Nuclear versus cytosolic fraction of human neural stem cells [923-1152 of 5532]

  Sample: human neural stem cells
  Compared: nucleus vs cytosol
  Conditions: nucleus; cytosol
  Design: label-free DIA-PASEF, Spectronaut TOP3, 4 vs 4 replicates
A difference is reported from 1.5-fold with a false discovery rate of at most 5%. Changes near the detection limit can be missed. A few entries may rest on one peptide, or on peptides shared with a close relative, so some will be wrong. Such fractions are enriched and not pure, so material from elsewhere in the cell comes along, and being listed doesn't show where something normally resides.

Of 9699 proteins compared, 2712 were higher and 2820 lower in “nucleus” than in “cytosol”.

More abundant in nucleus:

| Gene | Name | Fold change | Consistent replicates |
| --- | --- | --- | --- |
| PAXX | Protein PAXX | 6.4× | 4/4 |
| LUC7L3 | Luc7-like protein 3 | 6.4× | 4/4 |
| ANKS6 | Ankyrin repeat and SAM domain-containing protein 6 | 6.4× | 2/2 |
| RFX2 | DNA-binding protein RFX2 | 6.3× | 4/4 |
| WDR76 | WD repeat-containing protein 76 | 6.3× | 4/4 |
| FYTTD1 | UAP56-interacting factor | 6.3× | 4/4 |
| DLGAP5 | Disks large-associated protein 5 | 6.3× | 4/4 |
| CC2D1A | Coiled-coil and C2 domain-containing protein 1A | 6.3× | 4/4 |
| NUCKS1 | Nuclear ubiquitous casein and cyclin-dependent kinase substrate 1 | 6.3× | 4/4 |
| LIG3 | DNA ligase 3 | 6.3× | 4/4 |
| TEAD3 | Transcriptional enhancer factor TEF-5 | 6.3× | 4/4 |
| KAT5 | Histone acetyltransferase KAT5 | 6.3× | 4/4 |
| ARID2 | AT-rich interactive domain-containing protein 2 | 6.2× | 4/4 |
| PNKP | Bifunctional polynucleotide phosphatase/kinase | 6.2× | 4/4 |
| TIGD7 | Tigger transposable element-derived protein 7 | 6.2× | 4/4 |
| BRD1 | Bromodomain-containing protein 1 | 6.2× | 4/4 |
| PHF8 | Histone lysine demethylase PHF8 | 6.2× | 4/4 |
| MKI67 | Proliferation marker protein Ki-67 | 6.2× | 4/4 |
| SGO2 | Shugoshin 2 | 6.2× | 4/4 |
| ZNF280D | Zinc finger protein 280D | 6.2× | 4/4 |
| PHF20L1 | PHD finger protein 20-like protein 1 | 6.2× | 4/4 |
| SRSF12 | Serine/arginine-rich splicing factor 12 | 6.2× | 4/4 |
| GLIS2 | Zinc finger protein GLIS2 | 6.2× | 4/4 |
| SPIN1 | Spindlin-1 | 6.2× | 4/4 |
| ZFHX4 | Zinc finger homeobox protein 4 | 6.2× | 4/4 |
| USF2 | Upstream stimulatory factor 2 | 6.2× | 4/4 |
| TEAD4 | Transcriptional enhancer factor TEF-3 | 6.2× | 4/4 |
| NFYC | Nuclear transcription factor Y subunit gamma | 6.2× | 4/4 |
| BOP1 | Ribosome biogenesis protein BOP1 | 6.1× | 4/4 |
| MEIS3P2 | Putative homeobox protein Meis3-like 2 | 6.1× | 4/4 |
| RRP9 | U3 small nucleolar RNA-interacting protein 2 | 6.1× | 4/4 |
| MAFG | Transcription factor MafG | 6.1× | 4/4 |
| PALB2 | Partner and localizer of BRCA2 | 6.1× | 4/4 |
| NCBP3 | Nuclear cap-binding protein subunit 3 | 6.1× | 4/4 |
| YAF2 | YY1-associated factor 2 | 6.1× | 4/4 |
| XRCC1 | DNA repair protein XRCC1 | 6.1× | 4/4 |
| KCTD18 | BTB/POZ domain-containing protein KCTD18 | 6.1× | 4/4 |
| TCF7L1 | Transcription factor 7-like 1 | 6.1× | 4/4 |
| ITPRID2 | Protein ITPRID2 | 6.1× | 4/4 |
| RCOR3 | REST corepressor 3 | 6× | 4/4 |
| KIF4A | Chromosome-associated kinesin KIF4A | 6× | 4/4 |
| HNRNPDL | Heterogeneous nuclear ribonucleoprotein D-like | 6× | 4/4 |
| INO80E | INO80 complex subunit E | 6× | 4/4 |
| RCOR1 | REST corepressor 1 | 6× | 4/4 |
| PRPF40A | Pre-mRNA-processing factor 40 homolog A | 6× | 4/4 |
| MIB1 | E3 ubiquitin-protein ligase MIB1 | 6× | 4/4 |
| TASOR | Protein TASOR | 6× | 4/4 |
| YLPM1 | YLP motif-containing protein 1 | 6× | 4/4 |
| DCAF13 | DDB1- and CUL4-associated factor 13 | 6× | 4/4 |
| PHRF1 | PHD and RING finger domain-containing protein 1 | 6× | 4/4 |
| BCORL1 | BCL-6 corepressor-like protein 1 | 5.9× | 4/4 |
| DPPA4 | Developmental pluripotency-associated protein 4 | 5.9× | 4/4 |
| RBMX | RNA-binding motif protein, X chromosome | 5.9× | 4/4 |
| BRD9 | Bromodomain-containing protein 9 | 5.9× | 4/4 |
| SNRNP70 | U1 small nuclear ribonucleoprotein 70 kDa | 5.9× | 4/4 |
| HDAC1 | Histone deacetylase 1 | 5.9× | 4/4 |
| SIX3 | Homeobox protein SIX3 | 5.9× | 4/4 |
| BLTP3A | Bridge-like lipid transfer protein family member 3A | 5.9× | 4/4 |
| TFPT | TCF3 fusion partner | 5.9× | 4/4 |
| HNRNPUL2 | Heterogeneous nuclear ribonucleoprotein U-like protein 2 | 5.9× | 4/4 |
| ZMYM4 | Zinc finger MYM-type protein 4 | 5.8× | 4/4 |
| RAD21 | Double-strand-break repair protein rad21 homolog | 5.8× | 4/4 |
| SRSF11 | Serine/arginine-rich splicing factor 11 | 5.8× | 4/4 |
| MIDEAS | Mitotic deacetylase-associated SANT domain protein | 5.8× | 4/4 |
| NOL11 | Nucleolar protein 11 | 5.8× | 4/4 |
| WDR36 | WD repeat-containing protein 36 | 5.8× | 4/4 |
| HNRNPA3 | Heterogeneous nuclear ribonucleoprotein A3 | 5.8× | 4/4 |
| PUF60 | Poly(U)-binding-splicing factor PUF60 | 5.8× | 4/4 |
| RBMXL1 | RNA binding motif protein, X-linked-like-1 | 5.8× | 4/4 |
| TEAD1 | Transcriptional enhancer factor TEF-1 | 5.8× | 4/4 |
| INTS3 | Integrator complex subunit 3 | 5.8× | 4/4 |
| ZBTB44 | Zinc finger and BTB domain-containing protein 44 | 5.8× | 4/4 |
| SMARCC2 | SWI/SNF complex subunit SMARCC2 | 5.8× | 4/4 |
| ST3GAL1 | CMP-N-acetylneuraminate-beta-galactosamide-alpha-2,3-sialyltransferase 1 | 5.7× | 3/3 |
| H1-0 | Histone H1.0 | 5.7× | 4/4 |
| UBN1 | Ubinuclein-1 | 5.7× | 4/4 |
| MEN1 | Menin | 5.7× | 4/4 |
| ZC3H13 | Zinc finger CCCH domain-containing protein 13 | 5.7× | 4/4 |
| PSMC3IP | Homologous-pairing protein 2 homolog | 5.7× | 4/4 |
| PBX3 | Pre-B-cell leukemia transcription factor 3 | 5.7× | 4/4 |
| PRR12 | Proline-rich protein 12 | 5.7× | 4/4 |
| LBR | Delta(14)-sterol reductase LBR | 5.7× | 4/4 |
| SUN1 | SUN domain-containing protein 1 | 5.7× | 4/4 |
| ORC5 | Origin recognition complex subunit 5 | 5.7× | 4/4 |
| TIA1 | Cytotoxic granule associated RNA binding protein TIA1 | 5.7× | 4/4 |
| BCOR | BCL-6 corepressor | 5.7× | 4/4 |
| YEATS4 | YEATS domain-containing protein 4 | 5.7× | 4/4 |
| ESRRB | Steroid hormone receptor ERR2 | 5.6× | 4/4 |
| ZNF444 | Zinc finger protein 444 | 5.6× | 4/4 |
| IMP3 | U3 small nucleolar ribonucleoprotein protein IMP3 | 5.6× | 4/4 |
| NR2F2 | COUP transcription factor 2 | 5.6× | 4/4 |
| H1-3 | Histone H1.3 | 5.6× | 4/4 |
| SPINDOC | Spindlin interactor and repressor of chromatin-binding protein | 5.6× | 4/4 |
| EPC2 | Enhancer of polycomb homolog 2 | 5.6× | 4/4 |
| UTP25 | U3 small nucleolar RNA-associated protein 25 homolog | 5.6× | 4/4 |
| TP53BP1 | TP53-binding protein 1 | 5.6× | 4/4 |
| TEX10 | Testis-expressed protein 10 | 5.6× | 4/4 |
| POLDIP3 | Polymerase delta-interacting protein 3 | 5.6× | 4/4 |
| PHF19 | PHD finger protein 19 | 5.6× | 4/4 |
| ZNF319 | Zinc finger protein 319 | 5.6× | 4/4 |
| PELP1 | Proline-, glutamic acid- and leucine-rich protein 1 | 5.5× | 4/4 |
| FRMD4B | FERM domain-containing protein 4B | 5.5× | 3/3 |
| NRM | Nurim | 5.5× | 4/4 |
| USP3 | Ubiquitin carboxyl-terminal hydrolase 3 | 5.5× | 4/4 |
| AURKB | Aurora kinase B | 5.5× | 4/4 |
| LTBP3 | Latent-transforming growth factor beta-binding protein 3 | 5.5× | 2/2 |
| GRM5 | Metabotropic glutamate receptor 5 | 5.5× | 3/3 |
| RFX3 | Transcription factor RFX3 | 5.5× | 4/4 |
| PRPF38A | Pre-mRNA-splicing factor 38A | 5.5× | 4/4 |
| KMT2D | Histone-lysine N-methyltransferase 2D | 5.5× | 4/4 |
| ADARB1 | Double-stranded RNA-specific editase 1 | 5.5× | 4/4 |
| SRSF9 | Serine/arginine-rich splicing factor 9 | 5.5× | 4/4 |
| PAXIP1 | PAX-interacting protein 1 | 5.5× | 4/4 |
| CHD1L | Chromodomain-helicase-DNA-binding protein 1-like | 5.5× | 4/4 |
| ZNF638 | Zinc finger protein 638 | 5.5× | 4/4 |

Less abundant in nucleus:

| Symbol | Protein | Fold change | Consistent replicates |
| --- | --- | --- | --- |
| FABP7 | Fatty acid-binding protein, brain | 4.1× | 4/4 |
| ACACA | Acetyl-CoA carboxylase 1 | 4.1× | 4/4 |
| LXN | Latexin | 4.1× | 4/4 |
| MAP3K4 | Mitogen-activated protein kinase kinase kinase 4 | 4.1× | 4/4 |
| CPS1 | Carbamoyl-phosphate synthase [ammonia], mitochondrial | 4.1× | 4/4 |
| PTAR1 | Protein prenyltransferase alpha subunit repeat-containing protein 1 | 4.1× | 4/4 |
| TRAPPC11 | Trafficking protein particle complex subunit 11 | 4.1× | 4/4 |
| CA2 | Carbonic anhydrase 2 | 4.1× | 4/4 |
| ISYNA1 | Inositol-3-phosphate synthase 1 | 4× | 4/4 |
| PPAT | Amidophosphoribosyltransferase | 4× | 4/4 |
| GSTCD | Glutathione S-transferase C-terminal domain-containing protein | 4× | 4/4 |
| PSME2 | Proteasome activator complex subunit 2 | 4× | 4/4 |
| CACNG6 | Voltage-dependent calcium channel gamma-6 subunit | 4× | 4/4 |
| DYNC1LI2 | Cytoplasmic dynein 1 light intermediate chain 2 | 4× | 4/4 |
| KYAT3 | Kynurenine--oxoglutarate transaminase 3 | 4× | 4/4 |
| SRR | Serine racemase | 4× | 4/4 |
| DPH5 | Diphthine methyl ester synthase | 4× | 4/4 |
| ETFA | Electron transfer flavoprotein subunit alpha, mitochondrial | 4× | 4/4 |
| EIF3I | Eukaryotic translation initiation factor 3 subunit I | 4× | 4/4 |
| NSFL1C | NSFL1 cofactor p47 | 4× | 4/4 |
| ZNF248 | Zinc finger protein 248 | 4× | 3/3 |
| ACAT2 | Acetyl-CoA acetyltransferase, cytosolic | 4× | 4/4 |
| UAP1 | UDP-N-acetylhexosamine pyrophosphorylase | 4× | 4/4 |
| TSNAX | Translin-associated protein X | 4× | 4/4 |
| PSMD12 | 26S proteasome non-ATPase regulatory subunit 12 | 4× | 4/4 |
| HEBP2 | Heme-binding protein 2 | 4× | 4/4 |
| SH3GLB1 | Endophilin-B1 | 4× | 4/4 |
| UCHL3 | Ubiquitin carboxyl-terminal hydrolase isozyme L3 | 4× | 4/4 |
| UBE2Z | Ubiquitin-conjugating enzyme E2 Z | 4× | 4/4 |
| XPNPEP1 | Xaa-Pro aminopeptidase 1 | 4× | 4/4 |
| IDE | Insulin-degrading enzyme | 4× | 4/4 |
| GALK1 | Galactokinase | 4× | 4/4 |
| TRMT1 | tRNA (guanine(26)-N(2))-dimethyltransferase | 4× | 4/4 |
| NRDC | Nardilysin | 4× | 4/4 |
| PMM1 | Phosphomannomutase 1 | 4× | 4/4 |
| GATB | Glutamyl-tRNA(Gln) amidotransferase subunit B, mitochondrial | 4× | 4/4 |
| CLIC1 | Chloride intracellular channel protein 1 | 4× | 4/4 |
| ENTPD5 | Nucleoside diphosphate phosphatase ENTPD5 | 4× | 2/2 |
| ALDOA | Fructose-bisphosphate aldolase A | 4× | 4/4 |
| COG7 | Conserved oligomeric Golgi complex subunit 7 | 4× | 4/4 |
| GFM1 | Elongation factor G, mitochondrial | 4× | 4/4 |
| TCEAL5 | Transcription elongation factor A protein-like 5 | 4× | 4/4 |
| TSC22D2 | TSC22 domain family protein 2 | 4× | 4/4 |
| WDR73 | Integrator complex assembly factor WDR73 | 4× | 4/4 |
| XPO7 | Exportin-7 | 4× | 4/4 |
| BZW1 | eIF5-mimic protein 2 | 4× | 4/4 |
| ACY1 | Aminoacylase-1 | 4× | 4/4 |
| TK1 | Thymidine kinase, cytosolic | 3.9× | 4/4 |
| PSMD13 | 26S proteasome non-ATPase regulatory subunit 13 | 3.9× | 4/4 |
| PRPF39 | Pre-mRNA-processing factor 39 | 3.9× | 4/4 |
| TPI1 | Triosephosphate isomerase | 3.9× | 4/4 |
| KAT6B | Histone acetyltransferase KAT6B | 3.9× | 4/4 |
| PYGL | Glycogen phosphorylase, liver form | 3.9× | 4/4 |
| IMPDH2 | Inosine-5'-monophosphate dehydrogenase 2 | 3.9× | 4/4 |
| PNPO | Pyridoxine-5'-phosphate oxidase | 3.9× | 4/4 |
| CAP1 | Adenylyl cyclase-associated protein 1 | 3.9× | 4/4 |
| TRIP13 | Pachytene checkpoint protein 2 homolog | 3.9× | 4/4 |
| HDHD5 | Haloacid dehalogenase-like hydrolase domain-containing 5 | 3.9× | 4/4 |
| PSMA7 | Proteasome subunit alpha type-7 | 3.9× | 4/4 |
| GIMAP7 | GTPase IMAP family member 7 | 3.9× | 3/3 |
| ERAP1 | Endoplasmic reticulum aminopeptidase 1 | 3.9× | 4/4 |
| GMPPB | Mannose-1-phosphate guanylyltransferase catalytic subunit beta | 3.9× | 4/4 |
| SAR1A | Small COPII coat GTPase SAR1A | 3.9× | 4/4 |
| MDH1 | Malate dehydrogenase, cytoplasmic | 3.9× | 4/4 |
| VAC14 | Protein VAC14 homolog | 3.9× | 4/4 |
| LETM2 | LETM1 domain-containing protein LETM2, mitochondrial | 3.9× | 2/2 |
| LARS2 | Leucine--tRNA ligase, mitochondrial | 3.9× | 4/4 |
| HRH4 | Histamine H4 receptor | 3.9× | 4/4 |
| TIGAR | Fructose-2,6-bisphosphatase TIGAR | 3.9× | 4/4 |
| ISOC1 | Isochorismatase domain-containing protein 1 | 3.9× | 4/4 |
| L2HGDH | L-2-hydroxyglutarate dehydrogenase, mitochondrial | 3.9× | 4/4 |
| ADH5 | Alcohol dehydrogenase class-3 | 3.9× | 4/4 |
| DCTD | Deoxycytidylate deaminase | 3.9× | 4/4 |
| CDC34 | Ubiquitin-conjugating enzyme E2 R1 | 3.9× | 4/4 |
| SMAP | Small acidic protein | 3.9× | 4/4 |
| LTA4H | Leukotriene A-4 hydrolase | 3.9× | 4/4 |
| PSME3 | Proteasome activator complex subunit 3 | 3.9× | 4/4 |
| STAT5B | Signal transducer and activator of transcription 5B | 3.9× | 4/4 |
| PAAF1 | Proteasomal ATPase-associated factor 1 | 3.9× | 4/4 |
| FAF1 | FAS-associated factor 1 | 3.9× | 4/4 |
| PSMA5 | Proteasome subunit alpha type-5 | 3.9× | 4/4 |
| EEF1AKMT2 | EEF1A lysine methyltransferase 2 | 3.9× | 4/4 |
| PSMA2 | Proteasome subunit alpha type-2 | 3.9× | 4/4 |
| HSP90AB2P | Putative heat shock protein HSP 90-beta 2 | 3.9× | 4/4 |
| CBR1 | Carbonyl reductase [NADPH] 1 | 3.9× | 4/4 |
| XPO6 | Exportin-6 | 3.9× | 4/4 |
| RBBP9 | Serine hydrolase RBBP9 | 3.9× | 4/4 |
| ZPR1 | Zinc finger protein ZPR1 | 3.9× | 4/4 |
| ANKRD40 | Ankyrin repeat domain-containing protein 40 | 3.9× | 4/4 |
| DTNBP1 | Dysbindin | 3.9× | 4/4 |
| SNX5 | Sorting nexin-5 | 3.9× | 4/4 |
| AMPH | Amphiphysin | 3.8× | 4/4 |
| FKBP1A | Peptidyl-prolyl cis-trans isomerase FKBP1A | 3.8× | 4/4 |
| PHKB | Phosphorylase b kinase regulatory subunit beta | 3.8× | 4/4 |
| ARFGEF2 | Brefeldin A-inhibited guanine nucleotide-exchange protein 2 | 3.8× | 4/4 |
| SNX6 | Sorting nexin-6 | 3.8× | 4/4 |
| RRN3 | RNA polymerase I-specific transcription initiation factor RRN3 | 3.8× | 4/4 |
| PGLS | 6-phosphogluconolactonase | 3.8× | 4/4 |
| COMMD5 | COMM domain-containing protein 5 | 3.8× | 4/4 |
| UBE2Q1 | Ubiquitin-conjugating enzyme E2 Q1 | 3.8× | 4/4 |
| ATN1 | Atrophin-1 | 3.8× | 4/4 |
| DHPS | Deoxyhypusine synthase | 3.8× | 4/4 |
| DCP1A | mRNA-decapping enzyme 1A | 3.8× | 4/4 |
| DDHD2 | Triacylglycerol hydrolase DDHD2 | 3.8× | 4/4 |
| PSMA4 | Proteasome subunit alpha type-4 | 3.8× | 4/4 |
| AHSA1 | Activator of 90 kDa heat shock protein ATPase homolog 1 | 3.8× | 4/4 |
| NUDT1 | Oxidized purine nucleoside triphosphate hydrolase | 3.8× | 4/4 |
| EXOC6 | Exocyst complex component 6 | 3.8× | 4/4 |
| OXSR1 | Serine/threonine-protein kinase OSR1 | 3.8× | 4/4 |
| CAMK1 | Calcium/calmodulin-dependent protein kinase type 1 | 3.8× | 4/4 |
| RPS6KA3 | Ribosomal protein S6 kinase alpha-3 | 3.8× | 4/4 |
| CHM | Rab proteins geranylgeranyltransferase component A 1 | 3.8× | 3/3 |
| GLCCI1 | Glucocorticoid-induced transcript 1 protein | 3.8× | 4/4 |
| NANS | N-acetylneuraminate-9-phosphate synthase | 3.8× | 4/4 |
| GOT2 | Aspartate aminotransferase, mitochondrial | 3.8× | 4/4 |